Small molecules in rat amniotic fluid after vehicle feeding (positive-ion LC-MS)

This is the control group of a phthalate exposure study. Pregnant rats ate a corn-oil wafer daily for five days before amniotic fluid was collected by syringe from the gestational sacs. Metabolites were measured by reversed-phase liquid chromatography with positive-mode electrospray time-of-flight mass spectrometry.

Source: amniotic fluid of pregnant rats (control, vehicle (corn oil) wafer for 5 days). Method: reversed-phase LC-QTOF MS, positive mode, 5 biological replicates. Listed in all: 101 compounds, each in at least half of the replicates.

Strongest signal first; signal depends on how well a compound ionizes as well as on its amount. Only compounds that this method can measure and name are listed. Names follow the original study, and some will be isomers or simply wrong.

• Isoleucine
• Tyrosine
• Tryptophan
• Methionine
• Pantothenic acid
• Valine
• 1-Methylxanthine
• LPC 16:0
• Kynurenine
• Nicotinamide
• Lysine
• N-Acetylserine
• Spermidine
• Isobutyrylcarnitine (tentative)
• Cholesterol
• Guanine
• Pyroglutamic acid
• Adenosine
• PC 16:0_18:0
• Phenylalanine
• Citric acid
• MG 18:1
• SM 18:1;O2/24:0
• Pipecolic acid
• DG 16:0_16:0
• Butyrylcarnitine (tentative)
• 5'-Methylthioadenosine
• 4-Hydroxyproline
• Protoporphyrin IX
• Acetylcarnitine
• LPE 18:0
• Isovalerylcarnitine (tentative)
• Threonine
• Deoxycytidine
• Oleic acid
• 4-Acetamidobutanoic acid: seen in 4 of 5
• Hypoxanthine: seen in 4 of 5
• Spermine
• Biotin
• gamma-Linolenic acid
• Ethanolamine
• alpha-Tocopherol
• Deoxyuridine
• Arginine
• 3-Methoxytyrosine
• Glutarylcarnitine (tentative)
• 2-Hydroxyquinoline: seen in 3 of 5
• Ornithine
• Thymidine
• CAR 3:0 (tentative)
• Phosphoethanolamine
• Cytidine: seen in 4 of 5
• AMP: seen in 4 of 5
• Homogentisic acid
• Inosine
• Corticosterone
• Azelaic acid
• Kynurenic acid
• Biliverdin: seen in 4 of 5
• Cysteic acid
• 5-Hydroxytryptophan: seen in 4 of 5
• Uridine
• N-Acetylleucine
• Glutamine: seen in 4 of 5
• N-Acetylphenylalanine
• Desmosterol: seen in 4 of 5
• MG 14:0
• CAR 18:1 (tentative)
• Lanosterol
• UMP
• Hexanoylcarnitine (tentative)
• 3-Hydroxybenzaldehyde
• N-Acetylneuraminic acid: seen in 4 of 5
• Riboflavin
• Citrulline: seen in 4 of 5
• CAR 18:0 (tentative)
• Cystathionine: seen in 4 of 5
• Glucosamine
• 5-Methyltetrahydrofolic acid: seen in 4 of 5
• Sucrose: seen in 4 of 5
• Glycocholic acid: seen in 4 of 5
• 4-Quinolinecarboxylic acid: seen in 4 of 5
• Histidine: seen in 3 of 5
• 4-Pyridoxic acid: seen in 3 of 5
• Estrone
• Choline
• Norepinephrine: seen in 3 of 5
• Lumichrome: seen in 4 of 5
• Phosphocholine: seen in 3 of 5
• Taurochenodeoxycholic acid: seen in 3 of 5
• Octanoylcarnitine (tentative)
• Thiamine: seen in 3 of 5
• Carnitine
• Selenomethionine: seen in 3 of 5
• Nonanoic acid: seen in 3 of 5
• N-Acetylaspartic acid: seen in 3 of 5
• Cholic acid: seen in 3 of 5
• CDP-choline: seen in 4 of 5
• Xanthosine: seen in 4 of 5
• Decenoylcarnitine (tentative): seen in 3 of 5
• NAD+: seen in 3 of 5

Amino acids lead the list, including the essential isoleucine, tryptophan, methionine and valine as well as tyrosine, with kynurenine from tryptophan breakdown also prominent. Lysophosphatidylcholine 16:0 and a series of short-chain acylcarnitines are detected, as is the steroid corticosterone.